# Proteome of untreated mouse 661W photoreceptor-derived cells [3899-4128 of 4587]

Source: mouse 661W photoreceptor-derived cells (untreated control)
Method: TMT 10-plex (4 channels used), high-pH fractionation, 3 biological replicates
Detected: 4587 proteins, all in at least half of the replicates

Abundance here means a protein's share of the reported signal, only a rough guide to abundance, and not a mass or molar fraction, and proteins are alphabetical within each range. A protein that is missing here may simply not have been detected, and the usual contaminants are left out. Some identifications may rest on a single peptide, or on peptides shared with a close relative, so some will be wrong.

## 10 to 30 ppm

Aar2
Acat3
Aga
Amy1
Apol9b
Aqr
Atad3a
Bet1
Brap
Camsap1
Cavin3
Cdc73
Cgnl1
Chmp6
Chst12
Cit
Commd7
Dapk3
Daxx
Dbt
Dennd1a
Dennd1b
Derl1
Dglucy
Dhx16
Diaph3
Dido1
Dlg3
Dph2
Eif1ad
Enpp4
Eppk1
Fancd2
Fhip1a
Fmn1
Fuca1
Gbp3
Gcfc2
Gfm2
Gm11214
Gpd1
Gramd4
Gtf2a1
Hsd17b11
Iah1
Ift22
Ift25
Impa2
Irf3
Kcmf1
Kdelr1
Kif1c
Kif21a
Kyat3
Lbh
Ldhb
Lipe
Lsm1
Ltv1
Mad2l1bp
Med24
Mgat1
Micos13
Mrpl45
Mrps17
Naa20
Nck2
Ndufb11
Ndufs5
Nfya
Nnmt
Nrbp2
Ociad1
Otud5
Pam16
Pank2
Pcyt1b
Pdpn
Phka1
Pip4k2a
Pip5k1a
Pkia
Pla2g6
Pofut1
Polb
Ppp1cc
Ppp1r12b
Ppp2r5c
Ppp4r3b
Prpf18
Psd3
Psmb9
Pus10
Pvr
Q8C5K5 Uncharacterized protein CXorf38 homolog
Rbsn
Rhob
Rmc1
Rufy2
Sart1
Sdf2
Selenoh
Selenoo
Sf3b5
Sh2b1
Slc35f6
Slc6a9
Sorcs2
Sowahc
Spg7
Sphk2
Spn
Sptlc2
Stambpl1
Stx8
Sumf1
Taf15
Taok3
Tarbp2
Tars3
Tigar
Tmed1
Tmem168
Tmem205
Tp53rkb
Tprkb
Trappc1
Trappc11
Trim56
Trip4
Trip6
Trmt1l
Tspan31
Ttc21b
Ttc28
Ttc39b
Ttc7a
Ttpal
Txnl4a
Ubac1
Ube2f
Uckl1
Uqcr10
Use1
Vps41
Vsig10
Wdfy3
Wdr7
Wdsub1
Wfs1
Xrcc4
Yipf3
Zc3h7b
Zfand2b
Zfand6
Zmiz1

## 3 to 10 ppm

Abcb11
Abcb8
Akt1s1
Atp11c
Atp5f1c
Atp6v1d
Bmpr2
Caskin2
Ccdc90b
Chka
Cpsf3
Crbn
Dzip3
Ecd
Ermp1
Exosc4
Fam118a
Fam177a1
Fbxo30
Ggact
Gpnmb
Haghl
Hdhd5
Hmgcr
Hsd17b7
Hspa1l
Inpp5k
Isoc2a
Itgb1bp1
Katna1
Kras
Ltbp1
Meis1
Mettl27
Morf4l1
Mrpl1
Mrpl4
Mrps7
Mta1
Mtcl1
N4bp1
Nbea
Ndufb6
Oard1
Pan2
Pdlim2
Pes1
Pigk
Plcb1
Prkce
Psmg4
Rarg
Recql
Retreg2
Rex1bd
Rflnb
Rtkn
Selenom
Sf3b6
Smn1
Snx24
Sod3
Specc1l
Sphk1
Stxbp5
Tenm3
Top2a
Tpd52l1
Trir
Trmt10a
Urm1
Xylb
Zdhhc20
Zyg11b